## Lipids detected in the basal ganglia of 3-week-old C57BL/6N mice by positive-mode LC-MS (1 to 294 of 589)

Basal ganglia (caudate putamen and basal forebrain) were dissected from saline-perfused male and female C57BL/6NCrl mice at 3 weeks of age, when myelination is still well under way. Lipids were extracted into methyl tert-butyl ether and separated by reversed-phase LC-MS in positive ion mode. This mode responds most strongly to choline-containing lipids such as phosphatidylcholines and sphingomyelins.

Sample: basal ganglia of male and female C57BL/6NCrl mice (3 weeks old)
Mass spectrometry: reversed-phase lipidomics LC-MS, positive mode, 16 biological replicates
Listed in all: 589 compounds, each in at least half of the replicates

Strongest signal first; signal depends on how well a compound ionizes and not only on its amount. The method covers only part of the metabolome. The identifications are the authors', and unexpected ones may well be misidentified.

1. PC 16:0_16:0
2. PC 16:0_18:0
3. PC 18:0_20:4
4. PC 16:0_22:6
5. SM 18:1;O2/18:0
6. PC 16:0_16:1
7. PC 14:0_16:0
8. PC 18:1_20:4
9. PC 18:1_18:1
10. PC 18:0_22:6
11. PC 18:1_22:6
12. PE 38:6
13. PC O-34:1 or PC P-34:0
14. Cer 18:1;O2/18:0
15. PE P-36:4 or PE O-36:5
16. PC 16:0_20:3
17. PC 18:0_22:4
18. PC O-32:0
19. PC 16:0_22:4
20. Cer 18:2;O2/18:0
21. PE P-18:1_16:0 or PE O-18:2_16:0
22. PE P-18:1_20:3 or PE O-18:2_20:3
23. PC 18:0_20:1
24. PC 18:1_18:2
25. PC 17:0_18:1
26. GlcCer 42:1;O2
27. PE P-36:2 or PE O-36:3
28. PC 38:2
29. PC 18:1_20:1
30. PC 22:0_18:1
31. PE 36:4
32. PC 16:0_17:1
33. PE O-18:1_22:4 or PE P-18:0_22:4
34. PC P-32:0 or PC O-32:1
35. PC 20:1_20:4
36. PC 36:1
37. PC 15:0_16:0
38. PC 16:0_22:5
39. PC O-34:0
40. PC 18:0_18:0
41. SM 18:1;O2/16:0
42. PS 18:0_22:4
43. PC 20:1_20:1
44. PC 38:3
45. PE P-18:1_22:4 or PE O-18:2_22:4
46. LPC 16:0
47. Cholesterol
48. DG 18:0_20:4
49. PC 18:0_22:5
50. PC 18:1_20:3
51. PC 17:0_20:4
52. PC O-36:4 or PC P-36:3
53. PC 16:0_24:4
54. PE O-37:2 or PE P-37:1
55. HexCer 18:1;O2/22:0
56. PC 20:2_20:4
57. HexCer 18:1;O2/26:5
58. PE O-39:5 or PE P-39:4
59. PC O-32:1 or PC P-32:0
60. PC 24:0_18:1
61. SM 42:2;O2 | found in 14 of 16
62. PE O-38:6 or PE P-38:5
63. PE O-40:10 or PE P-40:9
64. PC O-38:1 or PC P-38:0
65. PC 42:7
66. PC 18:1_24:1
67. PE 18:0_20:3
68. HexCer 18:0;O3/21:1;O
69. PC 18:0_20:3
70. PC 20:4_22:6
71. SHexCer 18:1;O2/24:1
72. HexCer 18:0;O2/22:0
73. PC O-30:0
74. PE P-18:1_20:2 or PE O-18:2_20:2
75. HexCer 18:0;O2/24:1
76. PC 38:4
77. PC 38:1
78. PC 18:2_20:4
79. Cer 20:1;O2/18:0
80. PC 17:0_22:6
81. PC 18:0_24:4
82. PC O-38:5 or PC P-38:4
83. HexCer 18:1;O2/20:0
84. PC O-36:2 or PC P-36:1
85. PI 34:0
86. Cer 18:1;O2/24:1
87. PC 16:1_20:4
88. SM 40:2;O2
89. PE P-36:3 or PE O-36:4
90. LPC 18:1
91. PC 20:0_20:4
92. TG 16:0_16:0_18:1
93. PC 36:5
94. PC O-36:1 or PC P-36:0
95. DG 34:1
96. PC 20:4_20:4
97. PC P-38:6 or PC O-38:7
98. DG 18:0_18:1
99. TG 50:0
100. PC 22:0_18:2
101. PC 17:1_18:1
102. PE 16:0_22:5
103. PC 36:0
104. PE P-18:1_22:5 or PE O-18:2_22:5
105. SM 42:1;O2
106. PC 22:1_20:4
107. TG 16:0_16:0_22:6
108. TG 16:0_18:0_18:1
109. TG 16:0_18:1_22:6
110. PC 16:0_17:0
111. TG 14:0_16:0_18:0
112. PC 16:1_22:6
113. DG 16:0_22:6
114. PC 36:2
115. PC 16:0_22:0
116. TG 16:0_18:0_22:6
117. PC 22:6_22:6
118. PC O-34:2 or PC P-34:1
119. PC 37:2
120. PC O-40:7 or PC P-40:6
121. PC O-38:4 or PC P-38:3
122. SM 36:2;O3
123. PC 16:0_18:3
124. SHexCer 18:1;O2/24:0
125. PC 38:5
126. PC 14:0_14:0
127. TG 16:0_18:1_18:1
128. PE P-16:0_24:4 or PE O-16:1_24:4
129. PE 18:1_18:2
130. Cer 18:1;O2/16:0
131. CAR 20:4
132. PC 40:7
133. PC 18:0_24:6
134. Cer 42:1;O2
135. PC P-38:4 or PC O-38:5
136. PC 37:1
137. CAR 18:0
138. PC 24:0_20:4
139. PE O-18:2_20:4 or PE P-18:1_20:4
140. DG 18:1_20:4
141. PC 35:0
142. PI 38:4
143. PE O-37:1 or PE P-37:0
144. PC 37:0
145. DG 16:0_20:4
146. PE 16:1_18:1
147. PC O-39:7 or PC P-39:6
148. PE P-20:0_20:4 or PE O-20:1_20:4
149. PC 35:2
150. PE 17:0_20:4
151. HexCer 18:1;O2/18:0
152. PE 44:12
153. DG 16:0_18:1
154. PE O-42:9 or PE P-42:8
155. SM 36:1;O2
156. PC 22:1_18:2
157. PC 42:6
158. PE 18:1_20:3
159. PE 42:7
160. HexCer 18:1;O2/26:1
161. PC 24:0_18:2
162. PE P-16:0_16:1
163. TG 16:0_18:0_20:4
164. HexCer 18:2;O2/24:1
165. HexCer 18:0;O2/18:0
166. PS 40:1
167. PE P-18:1_22:1 or PE O-18:2_22:1
168. PE O-41:7 or PE P-41:6
169. SM 38:0;O3
170. Cer 40:1;O2
171. HexCer 18:1;O2/24:0
172. SHexCer 18:1;O2/22:1;O
173. PE P-18:0_24:5 or PE O-18:1_24:5
174. PC 42:5
175. PC 22:0_20:4
176. PE 16:0_20:3
177. PC 40:3
178. LPE 18:0
179. PC 14:0_16:1
180. PC O-36:3 or PC P-36:2
181. PC 18:2_18:2
182. PC 14:0_20:4
183. PC 32:2
184. SM 40:0;O2
185. PI 40:6
186. TG 16:0_22:6_22:6
187. PC 24:1_20:4
188. PC P-38:5 or PC O-38:6
189. PC 44:8
190. HexCer 18:1;O2/25:0
191. PC 37:7
192. PE P-40:1 or PE O-40:2
193. PE 42:10
194. TG 16:0_18:1_20:4
195. PC 37:4
196. PC 33:1
197. PC O-36:0
198. DG 18:0_18:2
199. SM 34:0;O2
200. PE P-38:5 or PE O-38:6
201. DG 18:0_22:6
202. Sphingosine
203. PC 16:0_24:0
204. DG 18:1_18:1
205. PE 40:7
206. PG 18:2_18:2
207. SHexCer 18:1;O2/22:0
208. PE O-33:1 or PE P-33:0
209. LPC 20:4
210. PS 40:7
211. PC 21:0_18:1
212. PC 40:5
213. PC 32:0
214. HexCer 37:0;O3
215. PC 24:1_18:2
216. TG 18:0_18:1_20:4
217. PC O-40:9 or PC P-40:8
218. CAR 14:0
219. TG 16:0_20:4_22:6
220. PS 38:5
221. HexCer 18:0;O2/23:0
222. PC 34:0
223. PE P-38:0 or PE O-38:1
224. HexCer 18:1;O2/22:1
225. PC 39:5
226. PC 46:10
227. HexCer 18:0;O2/22:1
228. PC 23:0_18:1
229. Cer 41:1;O2
230. PE 19:0_18:1
231. Cer 18:2;O2/20:0
232. TG 16:0_18:1_18:2
233. TG 18:0_18:0_20:4
234. SHexCer 18:1;O2/24:0;O
235. PC 36:4
236. PC 34:3
237. SM 40:0;O3
238. PE O-40:6 or PE O-40:7
239. PE O-40:5 or PE P-40:4
240. PE O-35:2 or PE P-35:1
241. DG 24:0_18:1
242. TG 16:0_16:0_20:4
243. TG 18:0_18:1_18:1
244. PE 16:1_22:6
245. DG 18:0_20:1
246. TG 16:0_16:1_18:1
247. PE 16:1_20:4
248. PC 14:0_22:6
249. PE 17:0_18:1
250. HexCer 18:1;O2/24:1
251. DG 18:0_20:3
252. SM 38:0;O2
253. PC 39:4
254. PE O-41:4 or PE P-41:3
255. PC 42:9
256. PS 40:2
257. PC O-40:5 or PC P-40:4
258. HexCer 18:1;O2/16:0
259. PE 40:6
260. TG 18:0_18:1_18:2
261. TG 16:0_18:0_20:1
262. PC P-34:2 or PC O-34:3
263. PC 41:3
264. PS 38:2
265. HexCer 18:1;O2/26:0
266. TG 18:0_18:1_22:6
267. TG 14:0_16:0_18:1
268. Cer 18:2;O2/24:1
269. BMP 22:6_22:6
270. DG 18:1_20:1
271. DG 22:0_18:1
272. PE O-36:4 or PE P-36:3
273. DG 16:0_16:0
274. PC 35:7
275. SM 40:4;O3
276. HexCer 18:2;O2/18:0
277. PC 44:2
278. SM 42:1;O3
279. SM 42:0;O3
280. PC 41:6
281. LPC 22:6
282. PC 26:1_20:4
283. SM 18:2;O2/20:0
284. DG 18:0_18:0
285. PC 16:0_9:0;CHO
286. PE 41:6
287. PC 44:7
288. PC 39:2
289. PC 56:10
290. DG 34:2
291. PS 42:5
292. HexCer 18:1;O2/18:1
293. TG 16:0_18:2_22:6
294. PE P-40:3 or PE O-40:4

Phosphatidylcholines dominate the signal, led by dipalmitoyl PC 16:0_16:0, followed by PC 16:0_18:0 and arachidonoyl (20:4) and docosahexaenoyl (22:6) species. Stearoyl sphingomyelin SM 18:1;O2/18:0, typical of neural membranes, is in the top five.